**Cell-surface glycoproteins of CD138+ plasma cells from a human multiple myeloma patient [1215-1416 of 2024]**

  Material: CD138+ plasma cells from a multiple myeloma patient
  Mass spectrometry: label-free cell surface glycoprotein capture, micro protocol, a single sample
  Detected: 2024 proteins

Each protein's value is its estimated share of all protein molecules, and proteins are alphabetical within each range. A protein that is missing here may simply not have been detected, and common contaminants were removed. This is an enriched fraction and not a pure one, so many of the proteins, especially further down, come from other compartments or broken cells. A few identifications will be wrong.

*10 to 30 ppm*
Alanine--tRNA ligase, cytoplasmic (AARS1) [P49588]: usual location: cytoplasm and nucleus; Mitochondrial potassium channel ATP-binding subunit (ABCB8) [Q9NUT2]: usual location: mitochondrion; Palmitoyl-protein thioesterase ABHD10, mitochondrial (ABHD10) [Q9NUJ1]: usual location: mitochondrion; Phosphatidylserine lipase ABHD16A (ABHD16A) [O95870]: usual location: membrane; 3-ketoacyl-CoA thiolase, peroxisomal (ACAA1) [P09110]: usual location: peroxisome; ATP-citrate synthase (ACLY) [P53396]: usual location: cytoplasm and cytosol; Fatty acid CoA ligase Acsl3 (ACSL3) [O95573]: usual location: mitochondrion and peroxisome; Disintegrin and metalloproteinase domain-containing protein 17 (ADAM17) [P78536]: usual location: cell membrane; Disintegrin and metalloproteinase domain-containing protein 9 (ADAM9) [Q13443]: usual location: cell membrane and secreted; Proteasomal ubiquitin receptor ADRM1 (ADRM1) [Q16186]: usual location: cytoplasm and nucleus; Cytosolic 10-formyltetrahydrofolate dehydrogenase (ALDH1L1) [O75891]: usual location: cytoplasm and cytosol; Delta-1-pyrroline-5-carboxylate dehydrogenase, mitochondrial (ALDH4A1) [P30038]: usual location: mitochondrion; Dol-P-Man:Man(7)GlcNAc(2)-PP-Dol alpha-1,6-mannosyltransferase (ALG12) [Q9BV10]: usual location: endoplasmic reticulum; Dolichyl pyrophosphate Man9GlcNAc2 alpha-1,3-glucosyltransferase (ALG6) [Q9Y672]: usual location: endoplasmic reticulum; Annexin A6 (ANXA6) [P08133]: usual location: cytoplasm and melanosome; Annexin A7 (ANXA7) [P20073]; AP-2 complex subunit alpha-1 (AP2A1) [O95782]: usual location: cell membrane and membrane; AP-3 complex subunit beta-1 (AP3B1) [O00203]: usual location: cytoplasmic vesicle and clathrin-coated vesicle membrane; AP-3 complex subunit delta-1 (AP3D1) [O14617]: usual location: cytoplasm and Golgi; DNA repair nuclease/redox regulator APEX1 (APEX1) [P27695]: usual location: nucleus and nucleolus; ADP-ribosylation factor GTPase-activating protein 1 (ARFGAP1) [Q8N6T3]: usual location: cytoplasm and Golgi; ADP-ribosylation factor GTPase-activating protein 3 (ARFGAP3) [Q9NP61]: usual location: cytoplasm and Golgi.
ADP-ribosylation factor-like protein 3 (ARL3) [P36405]: usual location: Golgi and cytoplasm; Outer mitochondrial transmembrane helix translocase (ATAD1) [Q8NBU5]: usual location: mitochondrion and peroxisome; Phospholipid-transporting ATPase ID (ATP8B2) [P98198]: usual location: cell membrane and endoplasmic reticulum; Branched-chain-amino-acid aminotransferase, mitochondrial (BCAT2) [O15382]: usual location: mitochondrion; Glycoprotein-N-acetylgalactosamine 3-beta-galactosyltransferase 1 (C1GALT1) [Q9NS00]: usual location: membrane; Complement C2 (C2) [P06681]: usual location: secreted and cell surface; C5a anaphylatoxin chemotactic receptor 1 (C5AR1) [P21730]: usual location: cell membrane and cytoplasmic vesicle; Cullin-associated NEDD8-dissociated protein 1 (CAND1) [Q86VP6]: usual location: cytoplasm and nucleus; Soluble calcium-activated nucleotidase 1 (CANT1) [Q8WVQ1]: usual location: endoplasmic reticulum and Golgi; Caspase-3 (CASP3) [P42574]: usual location: cytoplasm; CD2 antigen cytoplasmic tail-binding protein 2 (CD2BP2) [O95400]: usual location: cytoplasm and nucleus; Cell division cycle 5-like protein (CDC5L) [Q99459]: usual location: nucleus and cytoplasm; Cyclin-dependent kinase 11A (CDK11A/CDK11B) [Q9UQ88]: usual location: cytoplasm and nucleus; Centrin-2 (CETN2/CETN1) [P41208]: usual location: cytoplasm and cytoskeleton; MICOS complex subunit MIC25 (CHCHD6) [Q9BRQ6]: usual location: mitochondrion; Protein canopy homolog 2 (CNPY2) [Q9Y2B0]: usual location: endoplasmic reticulum; Ubiquinone biosynthesis protein COQ9, mitochondrial (COQ9) [O75208]: usual location: mitochondrion; Copine-1 (CPNE1) [Q99829]: usual location: nucleus and cytoplasm; CTP synthase 1 (CTPS1) [P17812]: usual location: cytoplasm and cytosol; Cathepsin Z (CTSZ) [Q9UBR2]: usual location: lysosome; Aspartate--tRNA ligase, mitochondrial (DARS2) [Q6PI48]: usual location: mitochondrion; DDRGK domain-containing protein 1 (DDRGK1) [Q96HY6]: usual location: endoplasmic reticulum.
Differentially expressed in FDCP 6 homolog (DEF6) [Q9H4E7]: usual location: cytoplasm and cell membrane; Dehydrogenase/reductase SDR family member 7 (DHRS7) [Q9Y394]: usual location: endoplasmic reticulum; Disks large homolog 1 (DLG1) [Q12959]: usual location: cell membrane and basolateral cell membrane; ATP synthase subunit s, mitochondrial (DMAC2L) [Q99766]: usual location: mitochondrion; DnaJ homolog subfamily A member 1 (DNAJA1) [P31689]: usual location: membrane and cytoplasm; EH domain-containing protein 1 (EHD1) [Q9H4M9]: usual location: recycling endosome membrane and early endosome membrane; Eukaryotic translation initiation factor 3 subunit A (EIF3A) [Q14152]: usual location: cytoplasm; Eukaryotic translation initiation factor 3 subunit C (EIF3C/EIF3CL) [Q99613]: usual location: cytoplasm; Eukaryotic translation initiation factor 3 subunit E (EIF3E) [P60228]: usual location: cytoplasm and nucleus; Eukaryotic translation initiation factor 3 subunit F (EIF3F) [O00303]: usual location: cytoplasm; Eukaryotic translation initiation factor 6 (EIF6) [P56537]: usual location: cytoplasm and nucleus; ELMO domain-containing protein 2 (ELMOD2) [Q8IZ81]; Emerin (EMD) [P50402]: usual location: nucleus; Ectonucleoside triphosphate diphosphohydrolase 4 (ENTPD4) [Q9Y227]: usual location: cytoplasmic vesicle and autophagosome membrane; RNA-binding protein EWS (EWSR1) [Q01844]: usual location: nucleus and cytoplasm; Acidic fibroblast growth factor intracellular-binding protein (FIBP) [O43427]: usual location: nucleus and endomembrane system; Flotillin-2 (FLOT2) [Q14254]: usual location: cell membrane and membrane; Formin-like protein 1 (FMNL1) [O95466]: usual location: cytoplasm and cell membrane; Plasma alpha-L-fucosidase (FUCA2) [Q9BTY2]: usual location: secreted; RNA-binding protein FXR1 (FXR1) [P51114]: usual location: cytoplasm and cytoplasmic ribonucleoprotein granule; ATPase GET3 (GET3) [O43681]: usual location: cytoplasm and endoplasmic reticulum; FAD-linked sulfhydryl oxidase ALR (GFER) [P55789]: usual location: mitochondrion and cytoplasm.
Vitamin K-dependent gamma-carboxylase (GGCX) [P38435]: usual location: endoplasmic reticulum; Cytokine-like nuclear factor N-PAC (GLYR1) [Q49A26]: usual location: nucleus and chromosome; Dihydroxyacetone phosphate acyltransferase (GNPAT) [O15228]: usual location: peroxisome; Golgi SNAP receptor complex member 2 (GOSR2) [O14653]: usual location: Golgi and endoplasmic reticulum; Glycerol-3-phosphate dehydrogenase, mitochondrial (GPD2) [P43304]: usual location: mitochondrion; Protein GPR107 (GPR107) [Q5VW38]: usual location: cell membrane and Golgi; Progranulin (GRN) [P28799]: usual location: secreted and lysosome; Beta-glucuronidase (GUSB) [P08236]: usual location: lysosome; Glucoside xylosyltransferase 1 (GXYLT1) [Q4G148]: usual location: membrane; Glycogenin-1 (GYG1) [P46976]: usual location: cytoplasm and nucleus; GDH/6PGL endoplasmic bifunctional protein (H6PD) [O95479]: usual location: endoplasmic reticulum; Hematopoietic lineage cell-specific protein (HCLS1) [P14317]: usual location: membrane and cytoplasm; High mobility group protein B2 (HMGB2/HMGB1P1/HMGB1) [P26583]: usual location: nucleus and chromosome; Heterogeneous nuclear ribonucleoprotein D-like (HNRNPDL) [O14979]: usual location: nucleus and cytoplasm; 3-keto-steroid reductase/17-beta-hydroxysteroid dehydrogenase 7 (HSD17B7) [P56937]: usual location: endoplasmic reticulum; Putative heat shock protein HSP 90-beta 2 (HSP90AB2P) [Q58FF8]: usual location: cytoplasm; Iron-sulfur cluster assembly factor IBA57, mitochondrial (IBA57) [Q5T440]: usual location: mitochondrion; Dyslexia-associated protein KIAA0319-like protein (KIAA0319L) [Q8IZA0]: usual location: cytoplasmic granule membrane and Golgi; Lymphocyte activation gene 3 protein (LAG3) [P18627]: usual location: cell membrane and secreted; Glutathione S-transferase LANCL1 (LANCL1) [O43813]: usual location: cytoplasm and cell membrane; L-lactate dehydrogenase B chain (LDHB) [P07195]: usual location: cytoplasm and mitochondrion; Lysophosphatidylcholine acyltransferase 1 (LPCAT1) [Q8NF37]: usual location: endoplasmic reticulum and Golgi.
DISP complex protein LRCH3 (LRCH3) [Q96II8]: usual location: cytoplasm; U6 snRNA-associated Sm-like protein LSm3 (LSM3) [P62310]: usual location: nucleus; Dual specificity mitogen-activated protein kinase kinase 2 (MAP2K2) [P36507]: usual location: cytoplasm and membrane; DNA replication licensing factor MCM7 (MCM7) [P33993]: usual location: nucleus and chromosome; Melanoma inhibitory activity protein 2 (MIA2) [Q96PC5]: usual location: endoplasmic reticulum; Multiple myeloma tumor-associated protein 2 (MMTAG2) [Q9BU76]; Large ribosomal subunit protein uL3m (MRPL3) [P09001]: usual location: mitochondrion; Large ribosomal subunit protein mL37 (MRPL37) [Q9BZE1]: usual location: mitochondrion; Large ribosomal subunit protein uL4m (MRPL4) [Q9BYD3]: usual location: mitochondrion; Large ribosomal subunit protein uL29m (MRPL47) [Q9HD33]: usual location: mitochondrion; Large ribosomal subunit protein mL49 (MRPL49) [Q13405]: usual location: mitochondrion; Small ribosomal subunit protein mS22 (MRPS22) [P82650]: usual location: mitochondrion; Small ribosomal subunit protein uS7m (MRPS7) [Q9Y2R9]: usual location: mitochondrion; Small ribosomal subunit protein uS9m (MRPS9) [P82933]: usual location: mitochondrion; Metastasis-associated protein MTA2 (MTA2) [O94776]: usual location: nucleus; C-1-tetrahydrofolate synthase, cytoplasmic (MTHFD1) [P11586]: usual location: cytoplasm; Nicotinamide phosphoribosyltransferase (NAMPT) [P43490]: usual location: nucleus and cytoplasm; NADH dehydrogenase [ubiquinone] 1 beta subcomplex subunit 6 (NDUFB6) [O95139]: usual location: mitochondrion; NADH dehydrogenase [ubiquinone] 1 subunit C2 (NDUFC2) [O95298]: usual location: mitochondrion; Nucleolar complex protein 2 homolog (NOC2L) [Q9Y3T9]: usual location: nucleus and nucleoplasm; BOS complex subunit NOMO1 (NOMO1) [Q15155]: usual location: endoplasmic reticulum; NPC intracellular cholesterol transporter 1 (NPC1) [O15118]: usual location: late endosome membrane and lysosome.
Puromycin-sensitive aminopeptidase (NPEPPS) [P55786]: usual location: cytoplasm and cytosol; Sterol-4-alpha-carboxylate 3-dehydrogenase, decarboxylating (NSDHL) [Q15738]: usual location: endoplasmic reticulum and lipid droplet; Nuclear pore complex protein Nup133 (NUP133) [Q8WUM0]: usual location: nucleus and nuclear pore complex; Nuclear pore complex protein Nup214 (NUP214) [P35658]: usual location: nucleus and nuclear pore complex; ORM1-like protein 1 (ORMDL1/ORMDL2) [Q9P0S3]: usual location: endoplasmic reticulum; Succinyl-CoA:3-ketoacid coenzyme A transferase 1, mitochondrial (OXCT1) [P55809]: usual location: mitochondrion; P2X purinoceptor 4 (P2RX4) [Q99571]: usual location: cell membrane and lysosome; Proliferation-associated protein 2G4 (PA2G4) [Q9UQ80]: usual location: cytoplasm and nucleus; Bifunctional 3'-phosphoadenosine 5'-phosphosulfate synthase 1 (PAPSS1) [O43252]; Proline-, glutamic acid- and leucine-rich protein 1 (PELP1) [Q8IZL8]: usual location: nucleus and nucleolus; Pescadillo homolog (PES1) [O00541]: usual location: nucleus and nucleolus; ATP-dependent 6-phosphofructokinase, liver type (PFKL/PFKP) [P17858]: usual location: cytoplasm; Phosphoglycerate mutase 1 (PGAM1) [P18669]; GPI-anchor transamidase component PIGU (PIGU) [Q9H490]: usual location: endoplasmic reticulum; DNA-directed RNA polymerases I, II, and III subunit RPABC1 (POLR2E) [P19388]: usual location: nucleus and nucleolus; Ribonucleases P/MRP protein subunit POP1 (POP1) [Q99575]: usual location: nucleus and nucleolus; Serine/threonine-protein phosphatase 2A 65 kDa regulatory subunit A alpha isoform (PPP2R1A) [P30153]: usual location: cytoplasm and nucleus; cAMP-dependent protein kinase type I-alpha regulatory subunit (PRKAR1A) [P10644]: usual location: cell membrane; Pre-mRNA-splicing factor 38B (PRPF38B) [Q5VTL8]: usual location: nucleus; U4/U6 small nuclear ribonucleoprotein Prp4 (PRPF4) [O43172]: usual location: nucleus; PC4 and SFRS1-interacting protein (PSIP1) [O75475]: usual location: nucleus; Proteasome subunit alpha type-2 (PSMA2) [P25787]: usual location: cytoplasm and nucleus.
Proteasome subunit alpha type-3 (PSMA3) [P25788]: usual location: cytoplasm and nucleus; Proteasome subunit alpha type-6 (PSMA6) [P60900]: usual location: cytoplasm and nucleus; Proteasome subunit beta type-1 (PSMB1) [P20618]: usual location: cytoplasm and nucleus; Proteasome subunit beta type-3 (PSMB3) [P49720]: usual location: cytoplasm and nucleus; 26S proteasome regulatory subunit 6A (PSMC3) [P17980]: usual location: cytoplasm and nucleus; 26S proteasome non-ATPase regulatory subunit 5 (PSMD5) [Q16401]; 26S proteasome non-ATPase regulatory subunit 6 (PSMD6) [Q15008]; Peptidyl-tRNA hydrolase (PTRH1) [Q86Y79]; Pseudouridylate synthase 1 homolog (PUS1) [Q9Y606]: usual location: mitochondrion and nucleus; Ras-related protein Rab-5A (RAB5A) [P20339]: usual location: cell membrane and early endosome membrane; Ras-related protein Rab-5B (RAB5B) [P61020]: usual location: cell membrane and early endosome membrane; Ras-related protein Rab-9A (RAB9A) [P51151]: usual location: cell membrane and endoplasmic reticulum; RNA-binding protein Raly (RALY) [Q9UKM9]: usual location: nucleus; Ras GTPase-activating protein 2 (RASA2) [Q15283]: usual location: cytoplasm and perinuclear region; RNA-binding motif protein, X chromosome (RBMX/RBMXL1) [P38159]: usual location: nucleus; Retinol dehydrogenase 14 (RDH14) [Q9HBH5]; Inactive rhomboid protein 2 (RHBDF2) [Q6PJF5]: usual location: endoplasmic reticulum and cell membrane; Rho-related GTP-binding protein RhoG (RHOG) [P84095]: usual location: cell membrane; Mitochondrial Rho GTPase 2 (RHOT2) [Q8IXI1]: usual location: mitochondrion; RNA-binding protein with serine-rich domain 1 (RNPS1) [Q15287]: usual location: nucleus and cytoplasm; RNA-binding protein RO60 (RO60) [P10155]: usual location: cytoplasm; Ras-related GTP-binding protein A (RRAGA/RRAGB) [Q7L523]: usual location: cytoplasm and nucleus.
U3 small nucleolar RNA-interacting protein 2 (RRP9) [O43818]: usual location: nucleus and nucleolus; Histone deacetylase complex subunit SAP18 (SAP18) [O00422]: usual location: nucleus and cytoplasm; Spliceosome associated factor 3, U4/U6 recycling protein (SART3) [Q15020]: usual location: nucleus and nucleoplasm; Sec1 family domain-containing protein 1 (SCFD1) [Q8WVM8]: usual location: cytoplasm and endoplasmic reticulum; Protein transport protein Sec24D (SEC24D) [O94855]: usual location: cytoplasmic vesicle and copii-coated vesicle membrane; Protein transport protein Sec31A (SEC31A) [O94979]: usual location: cytoplasm and cytoplasmic vesicle; Serine incorporator 1 (SERINC1) [Q9NRX5]: usual location: endoplasmic reticulum; Splicing factor 1 (SF1) [Q15637]: usual location: nucleus; Voltage-gated purine nucleotide uniporter SLC17A9 (SLC17A9) [Q9BYT1]: usual location: cytoplasmic vesicle and secretory vesicle; Mitochondrial thiamine pyrophosphate carrier (SLC25A19) [Q9HC21]: usual location: mitochondrion; Mitochondrial adenyl nucleotide antiporter SLC25A25 (SLC25A25/SLC25A23) [Q6KCM7]: usual location: mitochondrion; Nucleotide sugar transporter SLC35D1 (SLC35D1) [Q9NTN3]: usual location: endoplasmic reticulum; Solute carrier family 35 member E1 (SLC35E1) [Q96K37]: usual location: membrane; Metal cation symporter ZIP14 (SLC39A14) [Q15043]: usual location: cell membrane and apical cell membrane; Proton-coupled folate transporter (SLC46A1) [Q96NT5]: usual location: cell membrane and apical cell membrane; Sodium/hydrogen exchanger 1 (SLC9A1) [P19634]: usual location: cell membrane and basolateral cell membrane; SWI/SNF-related matrix-associated actin-dependent regulator of chromatin subfamily A member 5 (SMARCA5) [O60264]: usual location: nucleus and chromosome; Structural maintenance of chromosomes protein 1A (SMC1A) [Q14683]: usual location: nucleus and chromosome; Structural maintenance of chromosomes protein 3 (SMC3) [Q9UQE7]: usual location: nucleus and chromosome; Signal peptide peptidase-like 2B (SPPL2B) [Q8TCT7]: usual location: cell membrane and Golgi; Sequestosome-1 (SQSTM1) [Q13501]: usual location: cytoplasmic vesicle and autophagosome; Serine/arginine repetitive matrix protein 2 (SRRM2) [Q9UQ35]: usual location: nucleus.
Putative protein FAM10A4 (ST13P4/ST13P5/ST13) [Q8IZP2]: usual location: cytoplasm; CMP-N-acetylneuraminate-beta-galactosamide-alpha-2,3-sialyltransferase 1 (ST3GAL1/ST3GAL2) [Q11201]: usual location: Golgi and secreted; Alpha-N-acetyl-neuraminyl-2,3-beta-galactosyl-1,3-N-acetyl-galactosaminide alpha-2,6-sialyltransferase (ST6GALNAC4) [Q9H4F1]: usual location: Golgi; Stimulator of interferon genes protein (STING1) [Q86WV6]: usual location: endoplasmic reticulum and cytoplasm; Stomatin (STOM) [P27105]: usual location: cell membrane and cytoplasm; Heterogeneous nuclear ribonucleoprotein Q (SYNCRIP) [O60506]: usual location: cytoplasm and microsome; Synaptophysin-like protein 1 (SYPL1) [Q16563]: usual location: cytoplasmic vesicle membrane and melanosome; Treacle protein (TCOF1) [Q13428]: usual location: nucleus and nucleolus; Tudor and KH domain-containing protein (TDRKH) [Q9Y2W6]: usual location: cytoplasm and mitochondrion; Dimethyladenosine transferase 2, mitochondrial (TFB2M) [Q9H5Q4]: usual location: mitochondrion; Transmembrane protein 132A (TMEM132A) [Q24JP5]: usual location: Golgi and endoplasmic reticulum; Transmembrane protein 192 (TMEM192) [Q8IY95]: usual location: lysosome and late endosome; Transmembrane protein 214 (TMEM214) [Q6NUQ4]: usual location: endoplasmic reticulum; Transmembrane protein 94 (TMEM94) [Q12767]: usual location: endoplasmic reticulum; DNA topoisomerase 2-beta (TOP2B) [Q02880]: usual location: nucleus and nucleolus; Torsin-2A (TOR2A) [Q5JU69]: usual location: endoplasmic reticulum; Two pore channel protein 1 (TPCN1) [Q9ULQ1]: usual location: lysosome and endosome membrane; Trafficking protein particle complex subunit 3 (TRAPPC3) [O43617]: usual location: Golgi and endoplasmic reticulum; tRNA (guanine(26)-N(2))-dimethyltransferase (TRMT1) [Q9NXH9]: usual location: mitochondrion and nucleus; Thioredoxin-like protein 1 (TXNL1) [O43396]: usual location: cytoplasm and nucleus; U2 snRNP-associated SURP motif-containing protein (U2SURP) [O15042]: usual location: nucleus; UBX domain-containing protein 4 (UBXN4) [Q92575]: usual location: endoplasmic reticulum and nucleus.
General vesicular transport factor p115 (USO1) [O60763]: usual location: cytoplasm and cytosol; Vacuolar protein sorting-associated protein 35 (VPS35) [Q96QK1]: usual location: cytoplasm and membrane; von Willebrand factor A domain-containing protein 8 (VWA8) [A3KMH1]: usual location: mitochondrion and peroxisome; Methylosome protein WDR77 (WDR77) [Q9BQA1]: usual location: nucleus and cytoplasm.